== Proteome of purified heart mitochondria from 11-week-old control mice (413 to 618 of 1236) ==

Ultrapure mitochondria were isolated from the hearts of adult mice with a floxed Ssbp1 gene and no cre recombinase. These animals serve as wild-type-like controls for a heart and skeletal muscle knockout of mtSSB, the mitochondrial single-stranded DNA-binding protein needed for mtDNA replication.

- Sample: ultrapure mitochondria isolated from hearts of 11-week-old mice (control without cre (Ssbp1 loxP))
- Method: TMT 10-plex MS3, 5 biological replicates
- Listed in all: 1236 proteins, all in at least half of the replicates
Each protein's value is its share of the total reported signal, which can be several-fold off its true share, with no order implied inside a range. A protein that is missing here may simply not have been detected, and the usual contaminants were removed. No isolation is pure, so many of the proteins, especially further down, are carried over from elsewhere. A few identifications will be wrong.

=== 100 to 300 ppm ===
Afg1l (AFG1-like ATPase): annotated in: mitochondrion; Ahnak (AHNAK nucleoprotein); Alkbh7 (Alpha-ketoglutarate-dependent dioxygenase alkB homolog 7, mitochondrial): annotated in: mitochondrion; Amacr (Alpha-methylacyl-CoA racemase): annotated in: peroxisome and mitochondrion; Cavin1 (Caveolae-associated protein 1): annotated in: membrane and caveola; Ccdc51 (Mitochondrial potassium channel): annotated in: mitochondrion; Cmc2 (COX assembly mitochondrial protein 2 homolog): annotated in: mitochondrion; Coa6 (Cytochrome c oxidase assembly factor 6 homolog): annotated in: mitochondrion; Cyb5a (Cytochrome b5): annotated in: endoplasmic reticulum and microsome membrane; Fars2 (Phenylalanine--tRNA ligase, mitochondrial): annotated in: mitochondrion; Hccs (Holocytochrome c-type synthase): annotated in: mitochondrion and membrane; Hspb1 (Heat shock protein beta-1): annotated in: cytoplasm and nucleus; Isca1 (Iron-sulfur cluster assembly 1 homolog, mitochondrial): annotated in: mitochondrion; Lars2 (Probable leucine--tRNA ligase, mitochondrial): annotated in: mitochondrion; Ldhd (Probable D-lactate dehydrogenase, mitochondrial): annotated in: mitochondrion.
Mavs (Mitochondrial antiviral-signaling protein): annotated in: mitochondrion and peroxisome; Mb (Myoglobin): annotated in: cytoplasm and sarcoplasm; Mpst (3-mercaptopyruvate sulfurtransferase): annotated in: cytoplasm and mitochondrion; Mrpl14 (Large ribosomal subunit protein uL14m): annotated in: mitochondrion; Mrpl17 (Large ribosomal subunit protein bL17m): annotated in: mitochondrion; Mrpl18 (Large ribosomal subunit protein uL18m): annotated in: mitochondrion; Mrpl23 (Large ribosomal subunit protein uL23m): annotated in: mitochondrion; Mrpl42 (Large ribosomal subunit protein mL42): annotated in: mitochondrion; Mrpl54 (Large ribosomal subunit protein mL54): annotated in: mitochondrion; Mrps16 (Small ribosomal subunit protein bS16m): annotated in: mitochondrion; Mrps25 (Small ribosomal subunit protein mS25): annotated in: mitochondrion; Mrps6 (Small ribosomal subunit protein bS6m): annotated in: mitochondrion; Mtatp8 (ATP synthase F(0) complex subunit 8): annotated in: mitochondrion; Myh3 (Myosin-3): annotated in: cytoplasm and myofibril; Myom2 (Myomesin 2).
Myoz2 (Myozenin-2): annotated in: cytoplasm and myofibril; Ndufa1 (NADH dehydrogenase [ubiquinone] 1 alpha subcomplex subunit 1): annotated in: mitochondrion; Ndufa11 (NADH dehydrogenase [ubiquinone] 1 alpha subcomplex subunit 11): annotated in: mitochondrion; Oxnad1 (Oxidoreductase NAD-binding domain-containing protein 1); Pam16 (Mitochondrial import inner membrane translocase subunit TIM16): annotated in: mitochondrion; Pcmt1 (Protein-L-isoaspartate(D-aspartate) O-methyltransferase): annotated in: cytoplasm and cytosol; Pdlim5 (PDZ and LIM domain protein 5): annotated in: postsynaptic density and presynapse; Prxl2b (Prostamide/prostaglandin F synthase): annotated in: cytoplasm and cytosol; Rpl21 (Large ribosomal subunit protein eL21): annotated in: cytoplasm and cytosol; Rpl8 (Large ribosomal subunit protein uL2): annotated in: cytoplasm; Rplp2 (Large ribosomal subunit protein P2); Sco1 (Protein SCO1 homolog, mitochondrial): annotated in: mitochondrion; Sco2 (Protein SCO2 homolog, mitochondrial): annotated in: mitochondrion; Slc30a9 (Proton-coupled zinc antiporter SLC30A9, mitochondrial): annotated in: mitochondrion and nucleus; Spr (Sepiapterin reductase).
Suox (Sulfite oxidase, mitochondrial): annotated in: mitochondrion; Supv3l1 (ATP-dependent RNA helicase SUPV3L1, mitochondrial): annotated in: nucleus and mitochondrion; Timm50 (Mitochondrial import inner membrane translocase subunit TIM50): annotated in: mitochondrion; Tln1 (Talin-1): annotated in: cell projection and ruffle membrane; Tomm70 (Mitochondrial import receptor subunit TOM70): annotated in: mitochondrion; Tst (Thiosulfate sulfurtransferase): annotated in: mitochondrion; Yars2 (Tyrosine--tRNA ligase, mitochondrial): annotated in: mitochondrion.

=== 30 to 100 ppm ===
Aars2 (Alanine--tRNA ligase, mitochondrial): annotated in: mitochondrion; Abcb10 (ATP-binding cassette sub-family B member 10, mitochondrial): annotated in: mitochondrion; Acaa1a/Acaa1b (3-ketoacyl-CoA thiolase A, peroxisomal): annotated in: peroxisome; Acad10 (Acyl-CoA dehydrogenase family member 10); Acp6 (Lysophosphatidic acid phosphatase type 6): annotated in: mitochondrion; Acsf2 (Medium-chain acyl-CoA ligase ACSF2, mitochondrial): annotated in: mitochondrion; Acyp2 (Acylphosphatase-2); Agk (Acylglycerol kinase, mitochondrial): annotated in: mitochondrion; Akr1b10 (aldose reductase); Alb (Albumin): annotated in: secreted; Aldh18a1 (Delta-1-pyrroline-5-carboxylate synthase): annotated in: mitochondrion; Bcl2l13 (Bcl-2-like protein 13): annotated in: mitochondrion; Bpnt1 (3'(2'),5'-bisphosphate nucleotidase 1); Cars2 (Probable cysteine--tRNA ligase, mitochondrial): annotated in: mitochondrion; Cavin4 (Caveolae-associated protein 4): annotated in: cytoplasm and myofibril.
Cbr2 (Carbonyl reductase [NADPH] 2): annotated in: mitochondrion; Coa3 (Cytochrome c oxidase assembly factor 3 homolog, mitochondrial): annotated in: mitochondrion; Cobll1 (Cordon-bleu protein-like 1); Crip2 (Cysteine-rich protein 2); Cryab (Alpha-crystallin B chain): annotated in: cytoplasm and cytosol; Cyb5b (Cytochrome b5 type B): annotated in: mitochondrion; Cyb5r1 (NADH-cytochrome b5 reductase 1): annotated in: membrane; Dbi (Acyl-CoA-binding protein): annotated in: endoplasmic reticulum and Golgi; Dhx30 (ATP-dependent RNA helicase DHX30): annotated in: cytoplasm and mitochondrion; Dmac2l (ATP synthase subunit s, mitochondrial): annotated in: mitochondrion; Dnajc11 (DnaJ homolog subfamily C member 11): annotated in: mitochondrion; Dnajc15 (DnaJ homolog subfamily C member 15): annotated in: mitochondrion; Dnlz (DNL-type zinc finger protein): annotated in: mitochondrion; Dpysl2 (Dihydropyrimidinase-related protein 2): annotated in: cytoplasm and cytosol; Dtymk (Thymidylate kinase).
Ears2 (Nondiscriminating glutamyl-tRNA synthetase EARS2, mitochondrial): annotated in: mitochondrion; Echdc2 (Enoyl-CoA hydratase domain-containing protein 2, mitochondrial): annotated in: mitochondrion; Ephx2 (Bifunctional epoxide hydrolase 2): annotated in: cytoplasm and peroxisome; Fahd2a (Oxaloacetate tautomerase Fahd2a, mitochondrial): annotated in: mitochondrion; Fam185a (Protein FAM185A); Fdx1 (Adrenodoxin, mitochondrial): annotated in: mitochondrion; Fgf1 (Fibroblast growth factor 1): annotated in: secreted and cytoplasm; Fxn (Frataxin, mitochondrial): annotated in: mitochondrion and cytoplasm; Gk (Glycerol kinase): annotated in: mitochondrion and nucleus; Glrx5 (Glutaredoxin-related protein 5, mitochondrial): annotated in: mitochondrion; Gpx1 (Glutathione peroxidase 1): annotated in: cytoplasm and mitochondrion; Gpx4 (Phospholipid hydroperoxide glutathione peroxidase GPX4): annotated in: mitochondrion and cytoplasm; Gsr (Glutathione reductase, mitochondrial): annotated in: mitochondrion and cytoplasm; H1-3/H1-2 (Histone H1.3): annotated in: nucleus and chromosome; Hagh (Hydroxyacylglutathione hydrolase, mitochondrial): annotated in: mitochondrion and cytoplasm.
Hars2 (Histidine--tRNA ligase, mitochondrial): annotated in: mitochondrion; Hax1 (HCLS1-associated protein X-1): annotated in: mitochondrion and endoplasmic reticulum; Hist1h2ap/Hist1h2ao/Hist1h2an/… (Histone H2A type 1-P): annotated in: nucleus and chromosome; Hsp90ab1 (Heat shock protein HSP 90-beta): annotated in: cytoplasm and melanosome; Htatip2 (Protein HTATIP2): annotated in: cytoplasm; Htra2 (Serine protease HTRA2, mitochondrial): annotated in: mitochondrion; Isca2 (Iron-sulfur cluster assembly 2 homolog, mitochondrial): annotated in: mitochondrion; Isoc2a (Isochorismatase domain-containing protein 2A): annotated in: cytoplasm and nucleus; Ktn1 (Kinectin): annotated in: endoplasmic reticulum; L2hgdh (L-2-hydroxyglutarate dehydrogenase, mitochondrial): annotated in: mitochondrion; Lactb (Serine beta-lactamase-like protein LACTB, mitochondrial): annotated in: mitochondrion; Lmna (Prelamin-A/C): annotated in: nucleus and nucleoplasm; Mcat (Malonyl-CoA-acyl carrier protein transacylase, mitochondrial): annotated in: mitochondrion; Mcpt4 (Mast cell protease 4); Mdh1 (Malate dehydrogenase, cytoplasmic): annotated in: cytoplasm and cytosol.
Me3 (NADP-dependent malic enzyme, mitochondrial): annotated in: mitochondrion; Mlycd (Malonyl-CoA decarboxylase, mitochondrial): annotated in: cytoplasm and mitochondrion; Mpc2 (Mitochondrial pyruvate carrier 2): annotated in: mitochondrion; Mrpl34 (Large ribosomal subunit protein bL34m): annotated in: mitochondrion; Mrpl38 (Large ribosomal subunit protein mL38): annotated in: mitochondrion; Mrpl52 (Large ribosomal subunit protein mL52): annotated in: mitochondrion; Mrpl55 (Large ribosomal subunit protein mL55): annotated in: mitochondrion; Mrps14 (Small ribosomal subunit protein uS14m): annotated in: mitochondrion; Mrps2 (Small ribosomal subunit protein uS2m): annotated in: mitochondrion; Mrps21 (Small ribosomal subunit protein bS21m): annotated in: mitochondrion; Mrps27 (Small ribosomal subunit protein mS27): annotated in: cytoplasm and mitochondrion; Mrps30 (Large ribosomal subunit protein mL65): annotated in: mitochondrion; Msn (Moesin): annotated in: cell membrane and cytoplasm; Msra (Mitochondrial peptide methionine sulfoxide reductase): annotated in: mitochondrion and cytoplasm; Mthfd2 (Bifunctional methylenetetrahydrofolate dehydrogenase/cyclohydrolase, mitochondrial): annotated in: mitochondrion.
Mtif2 (Translation initiation factor IF-2, mitochondrial): annotated in: mitochondrion; Mtnd4 (NADH-ubiquinone oxidoreductase chain 4): annotated in: mitochondrion; Mtres1 (Mitochondrial transcription rescue factor 1): annotated in: mitochondrion; Myl2 (Myosin regulatory light chain 2, ventricular/cardiac muscle isoform): annotated in: cytoplasm and myofibril; Myl6 (Myosin light polypeptide 6); Myom1 (Myomesin-1): annotated in: cytoplasm and myofibril; Nadk2 (NAD kinase 2, mitochondrial): annotated in: mitochondrion; Naxd (ATP-dependent (S)-NAD(P)H-hydrate dehydratase): annotated in: mitochondrion; Ndufa3 (NADH dehydrogenase [ubiquinone] 1 alpha subcomplex subunit 3): annotated in: mitochondrion; Ndufaf1 (Complex I intermediate-associated protein 30, mitochondrial): annotated in: mitochondrion; Ndufaf3 (NADH dehydrogenase [ubiquinone] 1 alpha subcomplex assembly factor 3): annotated in: nucleus and mitochondrion; Ndufaf4 (NADH dehydrogenase [ubiquinone] 1 alpha subcomplex assembly factor 4): annotated in: mitochondrion and membrane; Ndufaf5 (Arginine-hydroxylase NDUFAF5, mitochondrial): annotated in: mitochondrion; Ndufaf6 (NADH dehydrogenase (ubiquinone) complex I, assembly factor 6): annotated in: mitochondrion; Nebl (Nebulette).
Ngrn (Neugrin): annotated in: nucleus and secreted; Nlrx1 (NLR family member X1): annotated in: mitochondrion; Nmnat3 (Nicotinamide/nicotinic acid mononucleotide adenylyltransferase 3): annotated in: mitochondrion; Nudt8 (Mitochondrial coenzyme A diphosphatase NUDT8): annotated in: mitochondrion; Oxsm (3-oxoacyl-[acyl-carrier-protein] synthase, mitochondrial): annotated in: mitochondrion; Pdk1 ([Pyruvate dehydrogenase (acetyl-transferring)] kinase isozyme 1, mitochondrial): annotated in: mitochondrion; Pdk2 ([Pyruvate dehydrogenase (acetyl-transferring)] kinase isozyme 2, mitochondrial): annotated in: mitochondrion; Pf4 (Platelet factor 4): annotated in: secreted; Pgam2 (Phosphoglycerate mutase 2); Pgam5 (Serine/threonine-protein phosphatase PGAM5, mitochondrial): annotated in: mitochondrion; Plin3 (Perilipin-3): annotated in: lipid droplet and endosome membrane; Poldip2 (Polymerase delta-interacting protein 2): annotated in: mitochondrion and nucleus; Ppm1k (Protein phosphatase Mn(2+)-dependent 1K): annotated in: mitochondrion; Pptc7 (Protein phosphatase PTC7 homolog): annotated in: mitochondrion; Prdx3 (Thioredoxin-dependent peroxide reductase, mitochondrial): annotated in: mitochondrion and cytoplasm.
Ptcd3 (Small ribosomal subunit protein mS39): annotated in: mitochondrion; Ptgr3 (Prostaglandin reductase-3): annotated in: peroxisome; Q8VE95 (UPF0598 protein C8orf82 homolog); Qdpr (Dihydropteridine reductase); Rab11a/Rab11b (Ras-related protein Rab-11A): annotated in: cell membrane and endosome membrane; Rab2a/Rab2b (Ras-related protein Rab-2A): annotated in: endoplasmic reticulum and melanosome; Rab5a (Ras-related protein Rab-5A): annotated in: cell membrane and early endosome membrane; Rab7a (Ras-related protein Rab-7a): annotated in: cytoplasmic vesicle and phagosome membrane; Reep5 (Receptor expression-enhancing protein); Rpl10a (Large ribosomal subunit protein uL1): annotated in: cytoplasm; Rpl11 (Large ribosomal subunit protein uL5): annotated in: nucleus and nucleolus; Rpl12 (Large ribosomal subunit protein uL11): annotated in: cytoplasm; Rpl13a (Large ribosomal subunit protein uL13): annotated in: cytoplasm; Rpl22 (Large ribosomal subunit protein eL22): annotated in: cytoplasm; Rpl24 (Large ribosomal subunit protein eL24): annotated in: cytoplasm.
Rpl26 (Large ribosomal subunit protein uL24): annotated in: cytoplasm; Rpl27 (Large ribosomal subunit protein eL27): annotated in: cytoplasm and cytosol; Rpl27a (Large ribosomal subunit protein uL15): annotated in: cytoplasm; Rpl4 (Large ribosomal subunit protein uL4): annotated in: cytoplasm; Rpl9 (Large ribosomal subunit protein uL6): annotated in: cytoplasm; Rps13 (Small ribosomal subunit protein uS15): annotated in: cytoplasm and nucleus; Rps18 (Small ribosomal subunit protein uS13): annotated in: cytoplasm; Rps19 (Small ribosomal subunit protein eS19): annotated in: cytoplasm and nucleus; Sars2 (Serine--tRNA ligase, mitochondrial): annotated in: mitochondrion; Scp2 (Sterol carrier protein 2): annotated in: cytoplasm and peroxisome; Sdhaf1 (Succinate dehydrogenase assembly factor 1, mitochondrial): annotated in: mitochondrion; Serpinh1 (Serpin H1): annotated in: endoplasmic reticulum; Sirt3 (NAD-dependent protein deacetylase sirtuin-3): annotated in: mitochondrion and cytoplasm; Slc25a20 (Mitochondrial carnitine/acylcarnitine carrier protein): annotated in: mitochondrion; Slc25a42 (Mitochondrial coenzyme A transporter SLC25A42): annotated in: mitochondrion.
Smim26 (Gene model 561, (NCBI)); Sod1 (Superoxide dismutase [Cu-Zn]): annotated in: cytoplasm and nucleus; Surf1 (Surfeit locus protein 1): annotated in: mitochondrion; Synj2bp (Synaptojanin-2-binding protein): annotated in: mitochondrion and cytoplasm; TCAIM (T-cell activation inhibitor, mitochondrial): annotated in: mitochondrion; Tha1 (L-threonine aldolase); Timm23 (Mitochondrial import inner membrane translocase subunit Tim23): annotated in: mitochondrion; Timm9 (Mitochondrial import inner membrane translocase subunit Tim9): annotated in: mitochondrion; Tmem143 (Transmembrane protein 143): annotated in: membrane; Tomm40 (Mitochondrial import receptor subunit TOM40 homolog): annotated in: mitochondrion; Tpm3 (Tropomyosin 3, gamma); Tpm4 (Tropomyosin alpha-4 chain): annotated in: cytoplasm and cytoskeleton; Tstd3 (Thiosulfate sulfurtransferase/rhodanese-like domain-containing protein 3); Txn2 (Thioredoxin, mitochondrial): annotated in: mitochondrion; Uqcc2 (Ubiquinol-cytochrome c reductase complex assembly factor 2): annotated in: mitochondrion.
Uqcc5 (Ubiquinol-cytochrome c reductase complex assembly factor 5): annotated in: mitochondrion; Uqcr11 (Cytochrome b-c1 complex subunit 10): annotated in: mitochondrion; Vcp (Transitional endoplasmic reticulum ATPase): annotated in: cytoplasm and cytosol; Zfp42 (Zinc finger protein 42): annotated in: nucleus.